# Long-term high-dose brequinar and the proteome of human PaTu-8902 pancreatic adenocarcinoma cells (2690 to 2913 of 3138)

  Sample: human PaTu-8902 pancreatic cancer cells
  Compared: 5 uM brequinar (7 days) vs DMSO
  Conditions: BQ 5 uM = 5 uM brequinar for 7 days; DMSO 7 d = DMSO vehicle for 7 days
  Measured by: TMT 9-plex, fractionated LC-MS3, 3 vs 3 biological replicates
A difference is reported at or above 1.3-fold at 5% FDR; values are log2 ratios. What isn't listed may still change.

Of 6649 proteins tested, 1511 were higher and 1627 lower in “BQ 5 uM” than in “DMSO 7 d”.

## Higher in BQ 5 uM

| gene | protein name | log2 ratio | replicates agreeing | q |
| --- | --- | --- | --- | --- |
| S100A2 | Protein S100-A2 | +0.4 | 3/3 | 0.002 |
| TMEM186 | Transmembrane protein 186 | +0.4 | 3/3 | 8e-05 |
| SEC22B | Vesicle-trafficking protein SEC22b | +0.4 | 3/3 | 0.004 |
| OXSM | 3-oxoacyl-[acyl-carrier-protein] synthase, mitochondrial | +0.4 | 3/3 | 0.002 |
| GATD3 | Glutamine amidotransferase-like class 1 domain-containing protein 3, mitochondrial | +0.4 | 3/3 | 0.02 |
| F2R | Proteinase-activated receptor 1 | +0.4 | 3/3 | 0.0003 |
| TUFM | Elongation factor Tu, mitochondrial | +0.4 | 3/3 | 0.0003 |
| CDK5RAP2 | CDK5 regulatory subunit-associated protein 2 | +0.4 | 3/3 | 7e-05 |
| SACM1L | Phosphatidylinositol-3-phosphatase SAC1 | +0.4 | 3/3 | 0.002 |
| INTS10 | Integrator complex subunit 10 | +0.4 | 3/3 | 0.0003 |
| CHCHD3 | MICOS complex subunit MIC19 | +0.4 | 3/3 | 0.0001 |
| LAMP1 | Lysosome-associated membrane glycoprotein 1 | +0.4 | 3/3 | 0.0005 |
| MTCH1 | Mitochondrial carrier homolog 1 | +0.4 | 3/3 | 7e-05 |
| CSPP1 | Centrosome and spindle pole-associated protein 1 | +0.4 | 3/3 | 0.0003 |
| UQCRC1 | Cytochrome b-c1 complex subunit 1, mitochondrial | +0.4 | 3/3 | 0.0009 |
| CNPY2 | Protein canopy homolog 2 | +0.4 | 3/3 | 4e-05 |
| SAP130 | Histone deacetylase complex subunit SAP130 | +0.4 | 3/3 | 0.0004 |
| PEX16 | Peroxisomal membrane protein PEX16 | +0.4 | 3/3 | 0.0001 |
| OSBPL9 | Oxysterol-binding protein-related protein 9 | +0.4 | 3/3 | 0.0003 |
| SSBP1 | Single-stranded DNA-binding protein, mitochondrial | +0.4 | 3/3 | 0.0005 |
| TOP3A | DNA topoisomerase 3-alpha | +0.4 | 3/3 | 0.0002 |
| GTF2H1 | General transcription factor IIH subunit 1 | +0.4 | 3/3 | 0.0002 |
| NUCB2 | Nucleobindin-2 | +0.4 | 3/3 | 0.0005 |
| SLC25A12 | Electrogenic aspartate/glutamate antiporter SLC25A12, mitochondrial | +0.4 | 3/3 | 4e-05 |
| RAD51AP1 | RAD51-associated protein 1 | +0.4 | 3/3 | 0.0007 |
| STX17 | Syntaxin-17 | +0.4 | 3/3 | 0.0003 |
| MED13 | Mediator of RNA polymerase II transcription subunit 13 | +0.4 | 3/3 | 0.0002 |
| DNAJB1 | DnaJ homolog subfamily B member 1 | +0.4 | 3/3 | 0.0003 |
| FN3KRP | Ketosamine-3-kinase | +0.4 | 3/3 | 0.0005 |
| CDC7 | Cell division cycle 7-related protein kinase | +0.4 | 3/3 | 0.0002 |
| NELFE | Negative elongation factor E | +0.4 | 3/3 | 6e-05 |
| MYO5A | Unconventional myosin-Va | +0.4 | 3/3 | 0.002 |
| AFDN | Afadin | +0.4 | 3/3 | 0.0001 |
| SAAL1 | Protein SAAL1 | +0.4 | 3/3 | 0.002 |
| ZFTRAF1 | Zinc finger TRAF-type-containing protein 1 | +0.4 | 3/3 | 0.0004 |
| CTSZ | Cathepsin Z | +0.4 | 3/3 | 5e-05 |
| C2CD3 | C2 domain-containing protein 3 | +0.4 | 3/3 | 0.0002 |
| ACSF3 | Malonate--CoA ligase ACSF3, mitochondrial | +0.4 | 3/3 | 0.0005 |
| SSRP1 | FACT complex subunit SSRP1 | +0.4 | 3/3 | 0.0002 |
| C1QBP | Complement component 1 Q subcomponent-binding protein, mitochondrial | +0.4 | 3/3 | 0.004 |
| MZT1 | Mitotic-spindle organizing protein 1 | +0.4 | 3/3 | 0.02 |
| SPECC1 | Cytospin-B | +0.4 | 3/3 | 0.0003 |
| SULT1A3 | ST1A3_HUMAN Isoform 3 of Sulfotransferase 1A3/1A4 | +0.4 | 3/3 | 0.01 |
| ATM | Serine-protein kinase ATM | +0.4 | 3/3 | 0.0001 |
| PCMT1 | Protein-L-isoaspartate(D-aspartate) O-methyltransferase | +0.4 | 3/3 | 0.0006 |
| RMI1 | RecQ-mediated genome instability protein 1 | +0.4 | 3/3 | 0.0003 |
| HNRNPUL2 | Heterogeneous nuclear ribonucleoprotein U-like protein 2 | +0.4 | 3/3 | 0.0003 |
| PCCB | Propionyl-CoA carboxylase beta chain, mitochondrial | +0.4 | 3/3 | 0.0002 |
| SNX13 | Sorting nexin-13 | +0.4 | 3/3 | 0.0001 |
| EMC4 | ER membrane protein complex subunit 4 | +0.4 | 3/3 | 0.0008 |
| LRRC57 | Leucine-rich repeat-containing protein 57 | +0.4 | 3/3 | 0.0002 |
| MYO6 | Unconventional myosin-VI | +0.4 | 3/3 | 0.001 |
| ATP6V1C1 | V-type proton ATPase subunit C 1 | +0.4 | 3/3 | 0.0004 |
| THOP1 | Thimet oligopeptidase | +0.4 | 3/3 | 0.001 |
| BET1L | BET1-like protein | +0.4 | 3/3 | 0.004 |
| RAD1 | Cell cycle checkpoint protein RAD1 | +0.4 | 3/3 | 0.0007 |
| DCAF5 | DDB1- and CUL4-associated factor 5 | +0.4 | 3/3 | 0.0004 |
| GALNT6 | Polypeptide N-acetylgalactosaminyltransferase 6 | +0.4 | 3/3 | 0.0004 |
| THBS1 | Thrombospondin-1 | +0.4 | 3/3 | 6e-05 |
| ATP6V1H | G3V126_HUMAN ATPase, H+ transporting, lysosomal 50/57kDa, V1 subunit H, isoform CRA_c | +0.4 | 3/3 | 0.002 |
| CAAP1 | Caspase activity and apoptosis inhibitor 1 | +0.4 | 3/3 | 9e-05 |
| CCDC88A | Girdin | +0.4 | 3/3 | 0.002 |
| PAFAH1B3 | Platelet-activating factor acetylhydrolase IB subunit alpha1 | +0.4 | 3/3 | 0.0009 |
| YWHAH | 14-3-3 protein eta | +0.4 | 3/3 | 0.005 |
| GFM2 | Ribosome-releasing factor 2, mitochondrial | +0.4 | 3/3 | 0.0001 |
| PPIG | Peptidyl-prolyl cis-trans isomerase G | +0.4 | 3/3 | 0.0002 |
| TSEN2 | tRNA-splicing endonuclease subunit Sen2 | +0.4 | 3/3 | 0.0003 |
| SUMO2 | Small ubiquitin-related modifier 2 | +0.4 | 3/3 | 0.003 |
| RIDA | 2-iminobutanoate/2-iminopropanoate deaminase | +0.4 | 3/3 | 0.0001 |
| LPGAT1 | Acyl-CoA:lysophosphatidylglycerol acyltransferase 1 | +0.4 | 3/3 | 7e-05 |
| TOMM40 | Mitochondrial import receptor subunit TOM40 homolog | +0.4 | 3/3 | 8e-05 |
| PNP | Purine nucleoside phosphorylase | +0.4 | 3/3 | 0.002 |
| GOSR1 | Golgi SNAP receptor complex member 1 | +0.4 | 3/3 | 0.0002 |
| STK38L | Serine/threonine-protein kinase 38-like | +0.4 | 3/3 | 0.002 |
| TACSTD2 | Tumor-associated calcium signal transducer 2 | +0.4 | 3/3 | 7e-05 |
| USP12 | Ubiquitin carboxyl-terminal hydrolase 12 | +0.4 | 3/3 | 0.0003 |
| RGS19 | Regulator of G-protein signaling 19 | +0.4 | 3/3 | 0.0003 |
| SCFD1 | Sec1 family domain-containing protein 1 | +0.4 | 3/3 | 0.0002 |
| HACL1 | 2-hydroxyacyl-CoA lyase 1 | +0.4 | 3/3 | 0.0002 |
| MAGOHB | Protein mago nashi homolog 2 | +0.4 | 3/3 | 0.0002 |
| IRF2BPL | Probable E3 ubiquitin-protein ligase IRF2BPL | +0.4 | 3/3 | 0.0008 |
| COLGALT1 | Procollagen galactosyltransferase 1 | +0.4 | 3/3 | 0.0002 |
| CLDND1 | Claudin domain-containing protein 1 | +0.4 | 3/3 | 0.004 |
| PALS1 | Protein PALS1 | +0.4 | 3/3 | 0.0002 |
| TSEN15 | tRNA-splicing endonuclease subunit Sen15 | +0.4 | 3/3 | 0.002 |
| RAD51 | DNA repair protein RAD51 homolog 1 | +0.4 | 3/3 | 0.0002 |
| QSOX2 | Sulfhydryl oxidase 2 | +0.4 | 3/3 | 0.0002 |
| RAB3GAP2 | Rab3 GTPase-activating protein non-catalytic subunit | +0.4 | 3/3 | 0.0005 |
| SRSF11 | Serine/arginine-rich splicing factor 11 | +0.4 | 3/3 | 0.0009 |
| REEP4 | Receptor expression-enhancing protein 4 | +0.4 | 3/3 | 0.0002 |
| ATP5F1C | ATP synthase F(1) complex subunit gamma, mitochondrial | +0.4 | 3/3 | 0.0001 |
| YJU2 | Splicing factor YJU2 | +0.4 | 3/3 | 0.0002 |
| ATP13A1 | Endoplasmic reticulum transmembrane helix translocase | +0.4 | 3/3 | 0.0002 |
| UBE2S | Ubiquitin-conjugating enzyme E2 S | +0.4 | 3/3 | 0.004 |
| RRAGC | Ras-related GTP-binding protein C | +0.4 | 3/3 | 0.002 |
| PGRMC1 | Membrane-associated progesterone receptor component 1 | +0.4 | 3/3 | 0.002 |
| F2RL1 | Proteinase-activated receptor 2 | +0.4 | 3/3 | 0.0004 |
| ZDHHC13 | Palmitoyltransferase ZDHHC13 | +0.4 | 3/3 | 0.0003 |
| WDR45 | WD repeat domain phosphoinositide-interacting protein 4 | +0.4 | 3/3 | 0.001 |
| TMEM161B | Transmembrane protein 161B | +0.4 | 3/3 | 0.002 |
| TMEM43 | Transmembrane protein 43 | +0.4 | 3/3 | 0.0006 |
| CEP152 | Centrosomal protein of 152 kDa | +0.4 | 3/3 | 0.0002 |
| FAM111B | Serine protease FAM111B | +0.4 | 3/3 | 0.0009 |
| TP53I11 | Tumor protein p53-inducible protein 11 | +0.4 | 3/3 | 0.0003 |
| ABHD10 | Palmitoyl-protein thioesterase ABHD10, mitochondrial | +0.4 | 3/3 | 0.0002 |
| CRYZ | Quinone oxidoreductase | +0.4 | 3/3 | 0.0002 |
| NELFCD | Negative elongation factor C/D | +0.4 | 3/3 | 0.0001 |
| MICAL3 | [F-actin]-monooxygenase MICAL3 | +0.4 | 3/3 | 0.0002 |
| PRC1 | Protein regulator of cytokinesis 1 | +0.4 | 3/3 | 0.0002 |
| KCNK1 | Potassium channel subfamily K member 1 | +0.4 | 3/3 | 0.0005 |
| UFSP2 | Ufm1-specific protease 2 | +0.4 | 3/3 | 9e-05 |
| MAST2 | Microtubule-associated serine/threonine-protein kinase 2 | +0.4 | 3/3 | 0.0003 |

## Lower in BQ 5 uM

| gene name | protein name | log2 ratio | replicates agreeing | q |
| --- | --- | --- | --- | --- |
| HMGN1 | Non-histone chromosomal protein HMG-14 | -0.5 | 3/3 | 0.0001 |
| POLDIP2 | Polymerase delta-interacting protein 2 | -0.5 | 3/3 | 0.0001 |
| AREL1 | Apoptosis-resistant E3 ubiquitin protein ligase 1 | -0.5 | 3/3 | 6e-05 |
| CDC42EP4 | Cdc42 effector protein 4 | -0.5 | 3/3 | 0.0003 |
| FOXRED1 | FAD-dependent oxidoreductase domain-containing protein 1 | -0.5 | 3/3 | 0.0002 |
| RTN4R | Reticulon-4 receptor | -0.5 | 3/3 | 0.0001 |
| PHF2 | Lysine-specific demethylase PHF2 | -0.5 | 3/3 | 4e-05 |
| MYORG | Myogenesis-regulating glycosidase | -0.5 | 3/3 | 5e-05 |
| RBCK1 | RanBP-type and C3HC4-type zinc finger-containing protein 1 | -0.5 | 3/3 | 0.0002 |
| LTN1 | E3 ubiquitin-protein ligase listerin | -0.5 | 3/3 | 0.0005 |
| SKIC3 | Superkiller complex protein 3 | -0.5 | 3/3 | 0.005 |
| SAMD1 | Sterile alpha motif domain-containing protein 1 | -0.5 | 3/3 | 0.0002 |
| SLCO4A1 | Solute carrier organic anion transporter family member 4A1 | -0.5 | 3/3 | 2e-05 |
| MMP14 | Matrix metalloproteinase-14 | -0.5 | 3/3 | 0.001 |
| CHMP7 | Charged multivesicular body protein 7 | -0.5 | 3/3 | 0.003 |
| CENPE | Centromere-associated protein E | -0.5 | 3/3 | 0.0002 |
| RNASEH1 | Ribonuclease H1 | -0.5 | 3/3 | 0.0002 |
| NUFIP2 | FMR1-interacting protein NUFIP2 | -0.5 | 3/3 | 0.0003 |
| CCDC93 | Coiled-coil domain-containing protein 93 | -0.5 | 3/3 | 0.0005 |
| FBXO21 | F-box only protein 21 | -0.5 | 3/3 | 0.0004 |
| COA5 | Cytochrome c oxidase assembly factor 5 | -0.5 | 3/3 | 7e-05 |
| MAP2K2 | Dual specificity mitogen-activated protein kinase kinase 2 | -0.5 | 3/3 | 0.0005 |
| PHIP | PH-interacting protein | -0.5 | 3/3 | 4e-05 |
| NEK9 | Serine/threonine-protein kinase Nek9 | -0.5 | 3/3 | 0.003 |
| CAPN7 | Calpain-7 | -0.5 | 3/3 | 0.0008 |
| ATF2 | Cyclic AMP-dependent transcription factor ATF-2 | -0.5 | 3/3 | 0.0002 |
| HOXD9 | Homeobox protein Hox-D9 | -0.5 | 3/3 | 0.0006 |
| SEC24D | Protein transport protein Sec24D | -0.5 | 3/3 | 0.0009 |
| CBX6 | Chromobox protein homolog 6 | -0.5 | 3/3 | 0.0003 |
| VPS28 | Vacuolar protein sorting-associated protein 28 homolog | -0.5 | 3/3 | 0.0005 |
| HSPH1 | Heat shock protein 105 kDa | -0.5 | 3/3 | 5e-05 |
| BCKDHA | 2-oxoisovalerate dehydrogenase subunit alpha, mitochondrial | -0.5 | 3/3 | 0.0001 |
| SCAMP4 | Secretory carrier-associated membrane protein 4 | -0.5 | 3/3 | 7e-05 |
| TRIM41 | E3 ubiquitin-protein ligase TRIM41 | -0.5 | 3/3 | 0.0001 |
| JPT1 | Jupiter microtubule associated homolog 1 | -0.5 | 3/3 | 0.007 |
| CXorf38 | Uncharacterized protein CXorf38 | -0.5 | 3/3 | 0.0002 |
| ZNRD2 | Protein ZNRD2 | -0.5 | 3/3 | 0.01 |
| POLE2 | DNA polymerase epsilon subunit 2 | -0.5 | 3/3 | 5e-05 |
| ASAP2 | Arf-GAP with SH3 domain, ANK repeat and PH domain-containing protein 2 | -0.5 | 3/3 | 0.002 |
| POLR1E | DNA-directed RNA polymerase I subunit RPA49 | -0.5 | 3/3 | 7e-05 |
| YME1L1 | ATP-dependent zinc metalloprotease YME1L1 | -0.5 | 3/3 | 3e-05 |
| PLEKHN1 | Pleckstrin homology domain-containing family N member 1 | -0.5 | 3/3 | 0.0002 |
| FDPS | Farnesyl pyrophosphate synthase | -0.5 | 3/3 | 0.0002 |
| TP53BP2 | Apoptosis-stimulating of p53 protein 2 | -0.5 | 3/3 | 0.0002 |
| ZMYM3 | Zinc finger MYM-type protein 3 | -0.5 | 3/3 | 0.0002 |
| DYNC2H1 | Cytoplasmic dynein 2 heavy chain 1 | -0.5 | 3/3 | 0.004 |
| TENT4B | Terminal nucleotidyltransferase 4B | -0.5 | 3/3 | 5e-05 |
| ILRUN | Protein ILRUN | -0.5 | 3/3 | 0.002 |
| JTB | Protein JTB | -0.5 | 3/3 | 0.0004 |
| CLTA | Clathrin light chain A | -0.5 | 3/3 | 0.003 |
| ARPC5 | Actin-related protein 2/3 complex subunit 5 | -0.5 | 3/3 | 0.0003 |
| FARP1 | FERM, ARHGEF and pleckstrin domain-containing protein 1 | -0.5 | 3/3 | 4e-05 |
| ARHGEF10 | Rho guanine nucleotide exchange factor 10 | -0.5 | 3/3 | 0.02 |
| CASP8AP2 | CASP8-associated protein 2 | -0.5 | 3/3 | 0.0001 |
| FASTKD1 | FAST kinase domain-containing protein 1, mitochondrial | -0.5 | 3/3 | 6e-05 |
| MERTK | Tyrosine-protein kinase Mer | -0.5 | 3/3 | 0.0001 |
| FSIP2 | Fibrous sheath-interacting protein 2 | -0.5 | 3/3 | 0.0004 |
| ABCB10 | ATP-binding cassette sub-family B member 10, mitochondrial | -0.5 | 3/3 | 0.0001 |
| TOM1L1 | TOM1-like protein 1 | -0.5 | 3/3 | 8e-05 |
| DIAPH3 | Protein diaphanous homolog 3 | -0.5 | 3/3 | 0.002 |
| MOB1B | MOB kinase activator 1B | -0.5 | 3/3 | 0.001 |
| TUBG2 | Tubulin gamma-2 chain | -0.5 | 3/3 | 0.0007 |
| MICAL2 | [F-actin]-monooxygenase MICAL2 | -0.5 | 3/3 | 0.0001 |
| GTPBP6 | Putative GTP-binding protein 6 | -0.5 | 3/3 | 0.0002 |
| XK | Endoplasmic reticulum membrane adapter protein XK | -0.5 | 3/3 | 0.0001 |
| PISD | Phosphatidylserine decarboxylase proenzyme, mitochondrial | -0.5 | 3/3 | 0.0001 |
| AXL | Tyrosine-protein kinase receptor UFO | -0.4 | 3/3 | 0.0001 |
| TTC4 | Tetratricopeptide repeat protein 4 | -0.4 | 3/3 | 0.001 |
| FNIP1 | E9PCH4_HUMAN Folliculin-interacting protein 1 | -0.4 | 3/3 | 0.001 |
| NUCB1 | Nucleobindin-1 | -0.4 | 3/3 | 0.0002 |
| CCNQ | Cyclin-Q | -0.4 | 3/3 | 0.003 |
| CAPN1 | Calpain-1 catalytic subunit | -0.4 | 3/3 | 0.01 |
| EPC1 | Enhancer of polycomb homolog 1 | -0.4 | 3/3 | 3e-05 |
| AEBP2 | Zinc finger protein AEBP2 | -0.4 | 3/3 | 4e-05 |
| UBIAD1 | UbiA prenyltransferase domain-containing protein 1 | -0.4 | 3/3 | 0.002 |
| CCT2 | T-complex protein 1 subunit beta | -0.4 | 3/3 | 0.0005 |
| IRF2 | Interferon regulatory factor 2 | -0.4 | 3/3 | 0.0004 |
| CNOT1 | CCR4-NOT transcription complex subunit 1 | -0.4 | 3/3 | 0.0001 |
| MST1R | Macrophage-stimulating protein receptor | -0.4 | 3/3 | 6e-05 |
| SEC24A | Protein transport protein Sec24A | -0.4 | 3/3 | 0.006 |
| SLF1 | SMC5-SMC6 complex localization factor protein 1 | -0.4 | 3/3 | 0.001 |
| PSMD10 | 26S proteasome non-ATPase regulatory subunit 10 | -0.4 | 3/3 | 0.0008 |
| ZNFX1 | NFX1-type zinc finger-containing protein 1 | -0.4 | 3/3 | 0.0005 |
| DNM1L | Dynamin-1-like protein | -0.4 | 3/3 | 0.02 |
| UGT8 | 2-hydroxyacylsphingosine 1-beta-galactosyltransferase | -0.4 | 3/3 | 8e-05 |
| MRPS2 | Small ribosomal subunit protein uS2m | -0.4 | 3/3 | 3e-05 |
| IFNGR1 | Interferon gamma receptor 1 | -0.4 | 3/3 | 0.0002 |
| UXT | Protein UXT | -0.4 | 3/3 | 0.002 |
| YTHDF2 | YTH domain-containing family protein 2 | -0.4 | 3/3 | 0.0002 |
| ADI1 | Acireductone dioxygenase | -0.4 | 3/3 | 0.0007 |
| CEP290 | Centrosomal protein of 290 kDa | -0.4 | 3/3 | 0.0002 |
| BCO2 | Carotenoid-cleaving dioxygenase, mitochondrial | -0.4 | 3/3 | 0.0008 |
| MIB1 | E3 ubiquitin-protein ligase MIB1 | -0.4 | 3/3 | 5e-05 |
| MVB12A | Multivesicular body subunit 12A | -0.4 | 3/3 | 0.002 |
| TMEM263 | Transmembrane protein 263 | -0.4 | 3/3 | 0.001 |
| NPC2 | NPC intracellular cholesterol transporter 2 | -0.4 | 3/3 | 4e-05 |
| HAUS8 | HAUS augmin-like complex subunit 8 | -0.4 | 3/3 | 0.009 |
| PGAM5 | Serine/threonine-protein phosphatase PGAM5, mitochondrial | -0.4 | 3/3 | 0.0002 |
| GLYR1 | Cytokine-like nuclear factor N-PAC | -0.4 | 3/3 | 0.0002 |
| MINK1 | Misshapen-like kinase 1 | -0.4 | 3/3 | 8e-05 |
| PHF19 | PHD finger protein 19 | -0.4 | 3/3 | 6e-05 |
| UBAC1 | Ubiquitin-associated domain-containing protein 1 | -0.4 | 3/3 | 0.0004 |
| PHF1 | PHD finger protein 1 | -0.4 | 3/3 | 0.004 |
| TNK2 | Activated CDC42 kinase 1 | -0.4 | 3/3 | 3e-05 |
| COX15 | Heme A synthase COX15 | -0.4 | 3/3 | 7e-05 |
| URB2 | Unhealthy ribosome biogenesis protein 2 homolog | -0.4 | 3/3 | 6e-05 |
| ALKBH8 | tRNA (carboxymethyluridine(34)-5-O)-methyltransferase ALKBH8 | -0.4 | 3/3 | 0.004 |
| ATXN2L | Ataxin-2-like protein | -0.4 | 3/3 | 0.0004 |
| HSPA14 | Heat shock 70 kDa protein 14 | -0.4 | 3/3 | 0.003 |
| ZCCHC3 | Zinc finger CCHC domain-containing protein 3 | -0.4 | 3/3 | 0.0004 |
| BPTF | Nucleosome-remodeling factor subunit BPTF | -0.4 | 3/3 | 5e-05 |
| OXA1L | Mitochondrial inner membrane protein OXA1L | -0.4 | 3/3 | 0.0003 |